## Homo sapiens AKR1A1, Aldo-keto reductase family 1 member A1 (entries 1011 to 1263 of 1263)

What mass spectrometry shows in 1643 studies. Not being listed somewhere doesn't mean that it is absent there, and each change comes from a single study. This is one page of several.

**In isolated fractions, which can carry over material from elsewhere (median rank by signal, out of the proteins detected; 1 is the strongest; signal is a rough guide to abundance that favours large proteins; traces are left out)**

• AsPC-1 cells, culture medium — rank 330 of 1300 (1 study)
• HCC4018 cells, culture medium — rank 350 of 1500 (1 study)
• brain, sarkosyl-insoluble fraction — rank 460 of 2500 (1 study)
• stem cells from human exfoliated deciduous teeth, culture medium — rank 430 of 2100 (1 study)
• kidney tubulointerstitium, cellular fraction — rank 420 of 2000 (1 study)
• brain microvascular endothelial cells, culture medium — rank 390 of 1700 (1 study)
• fibroblasts, culture medium — rank 390 of 1700 (1 study)
• retina, extracellular vesicles — rank 340 of 1300 (1 study)
• aorta, anion exchange late peak — rank 330 of 1200 (1 study)
• prefrontal cortex, large extracellular vesicles — rank 310 of 1100 (1 study)
• kidney organoids, cellular fraction — rank 620 of 4100 (1 study)
• HBEC34-KT cells, culture medium — rank 360 of 1400 (1 study)
• keratinocytes, culture medium — rank 400 of 1600 (1 study)
• adipocytes, culture medium — rank 390 of 1600 (1 study)
• kidney organoids, extracellular matrix — rank 590 of 3500 (1 study)
• MDA-MB-468 cells, culture medium — rank 490 of 2400 (1 study)
• HD-MB03 cells, nucleus — rank 470 of 2200 (1 study)
• liver, RIPA-insoluble fraction — rank 400 of 1600 (1 study)
• brain white matter, myelin — rank 690 of 4600 (1 study)
• aorta, whole extract — rank 360 of 1200 (1 study)
• pancreatic stellate cells, culture medium — rank 480 of 2100 (1 study)
• HEK293 cells, nucleoplasm — rank 670 of 4000 (1 study)
• iPSC-derived motor neurons, synaptosomes — rank 630 of 3300 (1 study)
• dental pulp stem cells, culture medium — rank 530 of 2300 (1 study)
• fetal cortex cerebroids, soluble ECM fraction — rank 590 of 2800 (1 study)
• apoptotic bodies, extracellular vesicles — rank 530 of 2200 (1 study)
• Expi293F cells, extracellular vesicles — rank 600 of 2900 (1 study)
• frontal cortex, aggregate-depleted supernatant — rank 450 of 1500 (1 study)
• vascular smooth muscle cells, extracellular vesicles — rank 720 of 3900 (1 study)
• frontal cortex, sarkosyl-insoluble fraction — rank 540 of 2100 (1 study)
• MOLM-14 cells, extracellular vesicles — rank 640 of 2800 (1 study)
• MDA-MB-231 cells, culture medium — rank 640 of 2800 (2 studies, 610 to 670)
• ARPE-19 cells, extracellular vesicles — rank 500 of 1700 (1 study)
• hippocampus, lysis buffer extract — rank 810 of 4300 (1 study)
• virions (Human betaherpesvirus 5 with Homo sapiens) — rank 650 of 2800 (1 study)
• BEAS-2B cells, cytoplasm — rank 780 of 3800 (1 study)
• angular gyrus, Sarkosyl-soluble fraction — rank 800 of 4000 (1 study)
• BLaER1 cells, chromatin — rank 900 of 4800 (1 study)
• HS-5 cells, culture medium — rank 570 of 1900 (1 study)
• SU-DHL-5 cells, chromatin — rank 770 of 3400 (1 study)
• DOK cells, migrasomes — rank 640 of 2300 (1 study)
• ascites, extracellular vesicles — rank 730 of 2900 (1 study)
• fetal cortex cerebroids, insoluble extracellular matrix fraction — rank 680 of 2500 (1 study)
• MDA-MB-231 cells, cytosol — rank 890 of 4200 (1 study)
• cerebral cortex, synaptoneurosomes — rank 1000 of 5400 (1 study)
• trophectoderm stem cells, extracellular vesicles — rank 660 of 2300 (1 study)
• metastatic melanoma tissue, extracellular vesicles — rank 1200 of 6000 (1 study)
• hippocampus, RIPA buffer extract — rank 980 of 4200 (1 study)
• NBL-S cells, plasma membrane — rank 1100 of 4800 (1 study)
• white matter, extracellular vesicles — rank 950 of 3500 (1 study)
• glioblastoma cells, mitochondria-associated membranes — rank 1400 of 7500 (1 study)
• HCT116 cells, nucleus — rank 1100 of 3500 (1 study)
• retinal pigment epithelium, mitochondria-enriched fraction — rank 1200 of 4100 (1 study)
• LAPC-4 cells, extracellular vesicles — rank 1400 of 5600 (1 study)
• neuroblastoma xenograft, plasma membrane — rank 1300 of 4500 (1 study)
• A549 cells, late endosomes (Homo sapiens with Influenza A virus) — rank 1700 of 7200 (1 study)

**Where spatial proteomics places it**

• cytosol — U2OS cells, Flp-In 293 cells, HEK293 cells, SGBS adipocytes, SGBS preadipocytes, THP-1 cells, iNeurons, HaCaT cells, CFBE41o- cells, A549 cells

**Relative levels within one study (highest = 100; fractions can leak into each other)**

• haematopoietic and lymphoid cancer cell lines 100, kidney cancer cell lines 69, large intestine cancer cell lines 68, stomach cancer cell lines 58, down to pleura cancer cell lines 29
• SK-BR-3 cells 100, HCC1187 cells 97, HCC70 cells 81, HCC1954 cells 55, down to HCC1569 cells 40
• HCC1419 cells 100, T47D cells 55, MDA-MB-157 cells 41, HCC1143 cells 39, down to SUM149PT cells 27
• SUM185PE cells 100, MDA-MB-453 cells 68, HCC2157 cells 46, HCC1937 cells 42, down to HCC1599 cells 36
• hepatocytes 100, Kupffer cells 11, liver sinusoidal endothelial cells 6, hepatic stellate cells 6
• BT-20 cells 100, MDA-MB-415 cells 26, HCC1937 cells 22, T47D cells 14, down to MCF7 cells 5
• epidermis 100, dermis 69, subcutis 52, stratum corneum 31
• KG-1a cells 100, ME-1 cells 89, RS4;11 cells 78, KG-1 cells 61, down to NB4 cells 11
• SK-MEL-1 cells 100, G-361 cells 73, A375 cells 61, SH-4 cells 48, down to SK-MEL-3 cells 20
• COG-LL-394h cells 100, NALM-16 cells 71, COG-LL-355h cells 66, TMD5 cells 57, down to Jurkat cells 21
• COR-L24 cells 100, TT cells 36, KYSE-270 cells 15, SU.86.86 cells 6
• Hs 766T cells 100, AsPC-1 cells 61, MIA PaCa-2 cells 30, PL45 cells 28
• NUGC cells 100, MKN cells 53, HFE cells 17
• fractions of trophectoderm stem cells: extracellular vesicles 100, whole 90, nanovesicles 39
• CAL-33 cells 100, SK-N-AS cells 84, Jurkat cells 67, HEK293T cells 44
• RPE1 cells 100, U2OS cells 87, HCT116 cells 71, HEK293T cells 51
• SNU-387 cells 100, HuH-1 cells 70, HepG2 cells 59, HuH-6 cells 48, down to Hep3B cells 17
• SK-MEL-2 cells 100, SK-MEL-147 cells 96, LPS141 cells 91, NCI-H2030 cells 85, down to BLM cells 39
• U266 cells extracellular vesicles 100, MM.1S cells extracellular vesicles 90, H929 cells extracellular vesicles 18
• HPAC cells 100, SW1990 cells 98, AsPC-1 cells 53, PANC-1 cells 43, down to Panc 10.05 cells 16
• A549 cells 100, LNCaP cells 40, GAMG cells 22, HepG2 cells 22, down to MCF7 cells 2
• SNU-387 cells 100, HuH-1 cells 70, HepG2 cells 60, Huh-6 cells 49, down to Hep3B cells 17
• NCI-H1437 cells culture medium 100, NCI-H1975 cells culture medium 58, NCI-H23 cells culture medium 43
• GIN28 cells membranes 100, GIN8 cells membranes 86, GIN31 cells membranes 55, astrocytes membranes 44
• PANC-1 cells 100, PANC-1 and stellate cell co-culture 85, pancreatic stellate cells 12
• KURAMOCHI cells 100, NIH:OVCAR-3 cells 40, OVSAHO cells 38, SK-OV-3 cells 34, down to ES-2 cells 17
• fractions of neural stem cells: cytosol 100, whole 84, nucleus 25
• MOLM-16 cells 100, K562 cells 45, NOMO-1 cells 39
• terminal ileum 100, distal colon 48, proximal colon 46
• fractions of aorta: anion exchange late peak 100, whole extract 96, heparin cation exchange peak 45

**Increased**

• bleomycin (60 ug/mL, 72 h) vs DMSO control — human A549 lung adenocarcinoma cells — 1.7× (n=5)
• 7 days storage vs immediate processing, citrate tube — large extracellular vesicles isolated from blood plasma of healthy adults — 4.7× (n=3)
• triple-negative breast tumor vs matched adjacent non-tumor tissue — surgically resected breast tissue from patients with triple-negative breast cancer — 1.7× (n=9)
• SARS-CoV-2 infection (24 h) vs mock — human Calu-3 cells — 1.7× (n=3)
• hESC-macrophage engraftment vs no macrophages, day 3 — engineered cardiac microtissues from human embryonic stem cell-derived cardiomyocytes and fibroblasts — 2.1× (n=7)
• TWS119 (7 µmol/L) vs DMSO — chronically stimulated human primary CD8+ T cells expanded in culture — 1.6× (n=3)
• cortical organoids (IDMA medium) vs undifferentiated iPSCs — 10-week cortical organoids differentiated from human induced pluripotent stem cells vs human induced pluripotent stem cells (UCLiOO017-A-1 line) — 2.3× (n=3)
• cortical organoids (BrainPhys medium) vs undifferentiated iPSCs — 10-week cortical organoids differentiated from human induced pluripotent stem cells vs human induced pluripotent stem cells (UCLiOO017-A-1 line) — 1.8× (n=3)
• Torin vs DMSO — cultured human cells (FamC set) — 1.3× (n=4)
• FBL knockdown vs scrambled control, 96 h — cultured human cells — 1.4× (n=3)
• STM METTL3 inhibitor vs DMSO — secreted proteins in conditioned medium of cultured human cells — 1.4× (n=4)
• conversion into adipocyte-like cells vs non-converted fibroblasts — normal human dermal fibroblasts cultured in vitro — 1.7× (n=6)
• Barrett's esophagus vs normal esophagus — esophageal biopsies from humans — 2.9× (n=5)
• 5 µM FRB44 vs untreated — patient-derived GNS166 glioma stem cells cultured as adherent neural stem cell cultures — 1.8× (n=4)
• 5 µM FRB56 vs untreated — patient-derived GNS166 glioma stem cells cultured as adherent neural stem cell cultures — 1.7× (n=4)
• ADAM12S overexpression vs ZsGreen control — human H1688 small cell lung cancer cells stably expressing ZsGreen — 1.6× (n=3)
• heat shock vs control — crude chromatin fraction of human HEK293 cells — 3.8× (n=3)
• heat shock followed by recovery vs control — crude chromatin fraction of human HEK293 cells — 3.3× (n=3)
• TSPAN2 overexpression vs CD63 overexpression — extracellular vesicles from human HEK-293T cells — 1.6× (n=3)
• MG132 vs DMSO in cysteine-free medium — human HEK293T cells — 1.6× (n=4)
• day 12 of hepatogenic differentiation vs day 0 undifferentiated — human induced pluripotent stem cells undergoing hepatogenic differentiation — 1.7× (n=4)
• day 12 of HC3X differentiation vs day 0 undifferentiated — human induced pluripotent stem cells undergoing hepatogenic differentiation — 4.8× (n=4)
• day 20 of HC3X differentiation vs day 0 undifferentiated — human induced pluripotent stem cells undergoing hepatogenic differentiation — 5.1× (n=4)
• venetoclax-azacitidine resistant subline vs parental — human HL-60 acute myeloid leukemia cells — 1.9× (n=4)
• ionizing radiation-induced senescence vs proliferating cells — human hTERT RPE-1 retinal pigment epithelial cells — 2.4× (n=4)
• Zika virus infection vs mock, in empty-vector control cells — human Huh7.5 hepatoma cells transduced with lentivirus — 1.7× (n=4)
• dengue virus 2 infection vs mock, in empty-vector control cells — human Huh7.5 hepatoma cells transduced with lentivirus — 1.7× (n=5)
• day 7 vs day 0 of differentiation — human imBMEP-A immortalized bone marrow erythroid progenitor cells — 2.9× (n=8)
• serum starvation (0.01% FBS, 1 day) vs complete medium — proliferative early-passage human IMR90 lung fibroblasts — 1.9× (n=3)
• induced hepatocytes vs iPSCs, both control — induced hepatocytes differentiated from human iPSCs in culture vs human induced pluripotent stem cells — 1.5× (n=5)
• day 1 vs day 0 of neuronal differentiation — H9 human embryonic stem cells differentiating into induced neurons by NGN2 induction — 1.5× (n=2)
• day 2 vs day 0 of neuronal differentiation — H9 human embryonic stem cells differentiating into induced neurons by NGN2 induction — 1.8× (n=2)
• day 4 vs day 0 of neuronal differentiation — H9 human embryonic stem cells differentiating into induced neurons by NGN2 induction — 1.9× (n=2)
• day 6 vs day 0 of neuronal differentiation — H9 human embryonic stem cells differentiating into induced neurons by NGN2 induction — 1.7× (n=2); this study has 3 more such comparisons
• 9 days of differentiation vs undifferentiated iPSCs — human iPSC-derived NGN2-induced glial-free excitatory neurons (igNeurons) differentiated from iPSCs — 2.2× (n=3)
• day 40 neurons vs undifferentiated iPSCs — human iPSC-derived NGN2-induced glial-free excitatory neurons (igNeurons) differentiated from iPSCs — 1.7× (n=3)
• day 7 of neuronal induction vs undifferentiated iPSCs — human iPSC-derived cells carrying doxycycline-inducible NGN2, cultured feeder-free — 2.1× (n=3)
• day 14 of neuronal induction vs undifferentiated iPSCs — human iPSC-derived cells carrying doxycycline-inducible NGN2, cultured feeder-free — 1.9× (n=3)
• day 60 vs day 5 of maturation, cTnC D65A mutant — human iPSC-derived cardiomyocytes — 2.2× (n=3)
• day 10 of neuronal differentiation vs undifferentiated iPSCs — human KOLF2.1J iPSCs differentiated into neurons in culture — 2.1× (n=5)
• day 14 of neuronal differentiation vs undifferentiated iPSCs — human KOLF2.1J iPSCs differentiated into neurons in culture — 2.4× (n=5)
• day 21 of neuronal differentiation vs undifferentiated iPSCs — human KOLF2.1J iPSCs differentiated into neurons in culture — 2.4× (n=5)
• day 28 of neuronal differentiation vs undifferentiated iPSCs — human KOLF2.1J iPSCs differentiated into neurons in culture — 2.2× (n=5)
• basal-out suspension culture vs Matrigel culture, both in differentiation medium for 6 days — human jejunal enteroids derived from adult stem cells — 1.9× (n=4)
• apical-out suspension culture vs Matrigel culture, both in differentiation medium for 6 days — human jejunal enteroids derived from adult stem cells — 3.4× (n=4)
• PMA vs untreated, in SNORD127-inactivated cells — human K562 cells with SNORD127 gene inactivated — 2× (n=3)
• PMA vs untreated, in SNORD98-inactivated cells — human K562 cells with SNORD98 gene inactivated — 1.6× (n=4)
• ATP6V1E1 knockdown vs non-targeting control — lysosomes isolated by Lyso-IP from human K562 CRISPRi cells (total lysosomal extract) — 1.5× (n=3)
• LIN28A overexpression vs empty vector — human K562 cells stably transduced with a lentiviral vector — 1.4× (n=3)
• day 34 vs day 22 of differentiation — kidney organoids differentiated from human induced pluripotent stem cells — 1.6× (n=3)
• differentiation day 3 (72 h) vs proliferating myoblasts (day -1) — immortalized human KM155C25 skeletal muscle satellite cells — 1.5× (n=3)
• differentiation day 4 (96 h) vs proliferating myoblasts (day -1) — immortalized human KM155C25 skeletal muscle satellite cells — 1.6× (n=3)
• LNCaP prostate cancer cells vs benign RWPE-1 cells, both in MEM — human LNCaP prostate cancer cells vs human RWPE-1 benign prostate epithelial cells — 2.4× (n=3)
• day 15 of differentiation vs day 0, wild type — human LUHMES cells differentiated towards neurons in culture — 1.6× (n=3)
• M1 macrophages vs monocytes — monocyte-derived myeloid cells from healthy human blood donors vs monocytes from healthy human blood donors — 2.7× (n=3)
• M2 macrophages vs monocytes — monocyte-derived myeloid cells from healthy human blood donors vs monocytes from healthy human blood donors — 2.5× (n=3)
• STARD7 shRNA knockdown vs control shRNA — human MCF7 breast cancer cells — 1.8× (n=3)
• cisplatin-resistant vs cisplatin-sensitive — human MDA-MB-231 triple-negative breast cancer cells — 1.6× (n=3)
• palbociclib (7 days) vs DMSO, serum-free medium for the last 24 h — human MDA-MB-231 breast cancer cells — 1.5× (n=3)
• M2c (M-CSF, then IL-10) vs M1 (GM-CSF, then LPS and IFN-γ) — primary human monocyte-derived macrophages differentiated in vitro from blood CD14+ monocytes — 2.4× (n=4)
• day 10 vs day 1 of differentiation, with IGF1 — primary human myotubes differentiated in culture from skeletal muscle myoblasts in serum-free medium — 1.7× (n=4)
• doxycycline-induced CDS2 knockout vs DMSO vehicle — human OMM2.5 uveal melanoma cells expressing Cas9 with a doxycycline-inducible CDS2 sgRNA — 1.4× (n=3)
• RMC-7977 (168 h) vs DMSO — human PANC-1 pancreatic cancer cells — 2.3× (n=3)
• sotorasib plus JWJ-01-306 vs sotorasib alone (3 days) — human pancreatic ductal adenocarcinoma cells — 1.5× (n=3)
• JWJ-01-306 (5 days) vs DMSO — human pancreatic ductal adenocarcinoma cells — 2.6× (n=3)
• sotorasib plus JWJ-01-306 vs sotorasib alone (5 days) — human pancreatic ductal adenocarcinoma cells — 2.3× (n=3)
• day 59 duct-like organoids vs day 13 pancreatic progenitors — pancreatic cells differentiated in vitro from human embryonic stem cell line HUES8 — 1.4× (n=3)
• 5 uM brequinar (7 days) vs DMSO — human PaTu-8902 pancreatic cancer cells — 1.4× (n=3)
• ZNF217 knockout vs wild type — human RC-K8 lymphoma cell clones — 1.6× (n=4)
• day 8 vs day 0 of neuronal induction, 2D culture — human ReNcell neural stem cells differentiated into neurons — 1.5× (n=2)
• day 18 vs day 0 of neuronal induction, 2D culture — human ReNcell neural stem cells differentiated into neurons — 1.7× (n=2)
• palbociclib 6 days vs 2 days — human RPE1 cells arrested in G1 with palbociclib — 1.5× (n=3)
• differentiated vs undifferentiated, wild type — human SH-SY5Y neuroblastoma cells — 1.6× (n=3)
• differentiation for 10 days vs undifferentiated, wild type — human SH-SY5Y neuroblastoma cells — 2.1× (n=3)
• CDS2 knockout vs control sgRNA — human SK-MEL-2 melanoma cells — 1.6× (n=4)
• SW620 vs SW480 cells — human SW620 colorectal adenocarcinoma cells vs human SW480 colorectal adenocarcinoma cells — 1.4× (n=3)
• Sjögren's syndrome dry eye vs healthy subjects — tear fluid collected on Schirmer strips from human adults — 1.5× (n=6)
• semantic dementia vs non-demented controls — laser-microdissected grey matter of temporal cortex from human post-mortem brain — 2.2× (n=22)
• early-onset Alzheimer's disease vs age-matched cognitively unimpaired younger controls — post-mortem middle temporal lobe grey matter from human donors — 1.8× (n=11)
• late-onset Alzheimer's disease vs age-matched cognitively unimpaired older controls — post-mortem middle temporal lobe grey matter from human donors — 1.6× (n=31)
• etoposide-resistant WERI-ETOR vs parental WERI-RB1 — human WERI-RB1 retinoblastoma cells — 2× (n=5)

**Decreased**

• 22Rv1 prostate cancer cells vs benign RWPE-1 cells, both in MEM — human 22Rv1 prostate cancer cells vs human RWPE-1 benign prostate epithelial cells — 2.9× (n=3)
• term vs second trimester gestation — extracellular vesicles isolated from human amniotic fluid — 2.8× (n=6)
• EBV infection (2 days) vs uninfected — primary B cells isolated from human peripheral blood and cultured — 1.4× (n=3)
• EBV infection (4 days) vs uninfected — primary B cells isolated from human peripheral blood and cultured — 2.5× (n=3)
• EBV infection (7 days) vs uninfected — primary B cells isolated from human peripheral blood and cultured — 1.9× (n=3)
• EBV infection (14 days) vs uninfected — primary B cells isolated from human peripheral blood and cultured — 1.6× (n=3)
• toxic epidermal necrolysis vs healthy skin — pan-cytokeratin-positive keratinocytes laser-microdissected from FFPE skin biopsies of people — 1.5× (n=5)
• neoplastic parenchyma vs histologically healthy acinar parenchyma — microdissected parenchymal regions of pancreas from pancreatic ductal adenocarcinoma patients — 1.7× (n=9)
• cerebral amyloid angiopathy vs non-demented controls (Braak 0-3) — frontal cortex tissue homogenates from human donors — 1.7× (n=5)
• BRG1 knockout after 8 months vs early time point — human HCT116 colorectal cancer cells — 1.4× (n=2)
• chronic heat stress 39 °C for 1 day vs 37 °C, wild type — human HEK293T cells — 2.1× (n=3)
• HCMV infection (72 h) vs mock, in wild-type cells — human HFF-1 foreskin fibroblasts — 1.6× (n=4)
• MG132 (from 2 h after infection) vs no MG132, in vaccinia virus infection at 12 h — human HFFF-TERT fibroblasts — 1.4× (n=3)
• aneurysm tissue without thrombus vs control aorta — infrarenal abdominal aorta tissue from human adults — 1.6× (n=5)
• passage 0 vs day 17 of differentiation — human induced pluripotent stem cells differentiated into keratinocytes in culture — 1.7× (n=5)
• day 4 of differentiation vs day 0 iPSCs — human Ff-I01 iPSCs differentiated into hepatocyte-like cells in 2D culture — 1.5× (n=2)
• day 7 of differentiation vs day 0 iPSCs — human Ff-I01 iPSCs differentiated into hepatocyte-like cells in 2D culture — 3.5× (n=3)
• day 9 of differentiation vs day 0 iPSCs — human Ff-I01 iPSCs differentiated into hepatocyte-like cells in 2D culture — 3.4× (n=3)
• day 11 of differentiation vs day 0 iPSCs — human Ff-I01 iPSCs differentiated into hepatocyte-like cells in 2D culture — 3.1× (n=3); this study has 2 more such comparisons
• chronic BRAF-inhibitor resistant vs parental, both DMSO-treated — human K029A melanoma cells — 2.2× (n=3)
• chromophobe renal cell carcinoma tumour vs adjacent healthy kidney tissue — adjacent non-tumour kidney tissue from patients with chromophobe renal cell carcinoma — 8.3× (n=10)
• polyomavirus BK nephropathy vs stable graft function control — formalin-fixed paraffin-embedded kidney transplant biopsies from patients — 3.7× (n=5, technical repeats)
• diabetic kidney disease vs non-diseased kidney — formalin-fixed paraffin-embedded kidney explant tissue from humans — 1.6× (n=5)
• hepatocellular carcinoma tumor vs adjacent non-tumor tissue — liver tissue from patients with hepatocellular carcinoma — 2.6× (n=124)
• hepatocellular carcinoma tumor vs matched adjacent non-tumor tissue — liver tissue of hepatocellular carcinoma patients — 1.9× (n=8)
• lymphocyte-rich hepatocellular carcinoma vs adjacent normal tissue — formalin-fixed paraffin-embedded liver tissue from patients with hepatocellular carcinoma — 1.8× (n=13)
• hepatocellular carcinoma tumor vs adjacent non-tumorous liver — immune cell-depleted cell pellets (tumor, hepatocyte and stromal cells) from liver tissue of patients with hepatocellular carcinoma — 2.5× (n=29)
• severe alcohol-related hepatitis vs healthy liver — RIPA-soluble protein fraction of human liver tissue — 2.4× (n=11)
• alcohol-related cirrhosis vs healthy liver — RIPA-soluble protein fraction of human liver tissue — 1.6× (n=11)
• severe alcohol-related hepatitis vs healthy liver — RIPA-insoluble protein fraction of human liver tissue — 2× (n=11)
• co-culture with MDA-MB-231 cells (24 h, Transwell) vs culture alone — human MCF7 breast cancer cells — 1.3× (n=3)
• LPS (100 ng/ml, 4 h) vs unstimulated — CD14+ monocytes purified from human peripheral blood and cultured 4 h in RPMI with 5% FCS — 1.6× (n=5)
• acinar cell carcinoma vs normal — formalin-fixed paraffin-embedded pancreas tissue from people — 1.6× (n=9)
• pancreatoblastoma vs normal — formalin-fixed paraffin-embedded pancreas tissue from people — 2.1× (n=9)
• pancreatic ductal adenocarcinoma vs normal — formalin-fixed paraffin-embedded pancreas tissue from people — 2.1× (n=9)
• 500 nM brequinar (7 days) vs DMSO — human PaTu-8902 pancreatic cancer cells — 1.3× (n=3)
• JNJ-64619178 plus indisulam (96 h) vs DMSO — human PSN1 pancreatic cancer cells — 2.4× (n=8)
• 48 h after enzymatic dissociation vs undissociated monolayer — human induced pluripotent stem cell-derived retinal pigment epithelium monolayers — 1.4× (n=3)
• 2 days after wounding vs 1 day after wounding — full-thickness skin biopsies from leg wounds of healthy older adults — 1.5× (n=14)
• 7 days after wounding vs 1 day after wounding — full-thickness skin biopsies from leg wounds of healthy older adults — 1.4× (n=14)
• TNF plus cycloheximide (24 h) vs before treatment — culture supernatant of human THP-1 cells — 1.9× (n=4)
• type B3 thymoma vs type A thymoma — human thymus tissue — 2.6× (n=5)
• 2% DMSO vs N2B27 medium without DMSO — human naive pluripotent stem cells differentiated in 2D culture toward trophectoderm — 1.6×
• temozolomide for 6 days vs untreated — human U251 glioblastoma cells under continuous temozolomide treatment — 1.7× (n=5)
• TBXT-inhibiting DARPin D4 vs control DARPin E3_5, both with non-targeting sgRNA — human UM-Chor1 chordoma cells expressing Cas9 — 1.5× (n=3)
• CKD stage 5 vs healthy controls — urine of adult people — 3.3× (n=6)
• recipients 4 weeks after transplantation vs donors before transplantation — urine of people in living kidney transplantation — 1.6× (n=23)

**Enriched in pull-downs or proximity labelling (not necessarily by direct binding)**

• FLAG-AK2 pull-down vs empty vector pull-down, both SDA crosslinked in cells — anti-FLAG pull-downs from human 293 cells transfected with FLAG-AK2 vs anti-FLAG pull-downs from human 293 cells transfected with empty vector — 3.5× (n=3)
• HA-SARS-CoV-2 ORF3 pull-down vs control pull-down — anti-HA pull-downs from human A549 cells expressing HA-tagged viral proteins — 10× (n=4)
• anti-TOMM20 antibody vs control IgG — antibody-guided proximity-labeling pull-downs from human HEK293T cells — 5.4× (n=3)
• TLR7 probe vs IgG control — streptavidin pull-downs of cell-surface proximity-labelled human MEL562 melanoma cells — 5.3× (n=3)
• EVI1 IP vs IgG IP, in 4x PLASS control cells — anti-EVI1 immunoprecipitates from nuclear lysates of human MUTZ3 cells vs IgG control immunoprecipitates from nuclear lysates of human MUTZ3 cells — quantified only in EVI1 IP PLASS (n=3)
• 3D spheres enriched for cancer stem cells vs adherent 2D culture — primary high-grade serous ovarian cancer cells derived from patient ascites and cultured ex vivo — 2× (n=10)
• biotin-labelled surface pull-down vs no-biotin control — surface-biotinylated proteins from human U-87 MG glioblastoma cells — quantified only in U87 biotin (n=3)

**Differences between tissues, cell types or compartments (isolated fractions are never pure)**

• late vs early endosomes, infected without amphotericin B — Homo sapiens A549 cells — 1.5× higher (n=3)
• immune-enriched vs tumor-enriched cellular neighborhood — archival FFPE triple-negative breast cancer tissue, laser-microdissected cellular neighborhoods — 2.2× higher (n=4)
• nucleus vs cytosol, resting cells — Homo sapiens CD4+ T cells — 3.7× lower (n=3)
• membrane/organelle fraction vs cytosol, resting cells — Homo sapiens CD4+ T cells — 3× lower (n=3)
• CD8+ T cells vs B cells — Homo sapiens — 1.7× lower (n=4)
• isolated cerebral vessels vs bulk cortical tissue — cortical brain tissue of healthy adult humans — 5.4× lower (n=4)
• nucleus vs cytoplasm in mock-infected cells — Homo sapiens cultured cells — 6.8× lower (n=4)
• supermeres vs extracellular vesicle pellet, 3D culture — conditioned medium of human DiFi colorectal cancer cells — 9.2× higher (n=3)
• fibroblasts vs embryonic stem cells — Homo sapiens — 2.6× lower (n=3)
• nuclear vs cytoplasmic fraction, mock-infected — Homo sapiens foreskin fibroblasts — 11× lower (n=3)
• nuclear fraction vs cytoplasmic fraction — Homo sapiens HEK293F cells — 8.3× lower (n=4)
• hepatic stellate cells vs hepatocytes — Homo sapiens — 15× lower (n=3)
• Huh-7 Lunet hepatoma cells vs HEK293 cells — Homo sapiens — 2.8× higher (n=4)
• KURAMOCHI vs OVSAHO cells — Homo sapiens — 2.6× higher (n=6)
• KURAMOCHI vs NIHOVCAR3 cells — Homo sapiens — 2.5× higher (n=6)
• KURAMOCHI vs CAOV3 cells — Homo sapiens — 3.5× higher (n=6)
• liver sinusoidal endothelial cells vs hepatocytes — Homo sapiens — 14× lower (n=3)
• low-density vs normal-density neutrophils, both from G-CSF-treated donors — Homo sapiens — 1.6× lower (n=6)
• monocytes vs CD8+ T cells — Homo sapiens — 1.8× higher (n=4)
• nucleus vs whole cell input — human neural stem cells — 2.8× lower (n=4)
• nucleus vs cytosol — human neural stem cells — 3.8× lower (n=4)
• hSYN1::dTomato+ neurons vs SOX2::EGFP+ progenitors at day 90 — Homo sapiens — 1.3× higher (n=3)
• hSYN1::dTomato+ neurons vs SOX2::EGFP+ progenitors at day 120 — Homo sapiens — 1.3× higher (n=3)
• islets vs exocrine tissue, non-pregnant — Homo sapiens — 1.6× lower (n=6)
• stroma vs tumor epithelium — Homo sapiens — 1.8× higher (n=15)
• red blood cells vs dermal interstitial fluid — Homo sapiens — 3.4× lower (n=5)
• RKO cells vs iPSCs — Homo sapiens — 1.4× lower (n=3)
• large extracellular vesicles vs cell lysate — human SW480 colorectal cancer cells — 1.9× higher (n=3)
• large extracellular vesicles vs cell lysate — human SW620 colorectal cancer cells — 2× higher (n=3)
• small membrane-bound remnants vs cell lysate — human SW620 colorectal cancer cells — 1.6× higher (n=3)
• white matter vs cortex in control brain — laser-microdissected formalin-fixed post-mortem human brain tissue — 1.9× higher (n=3)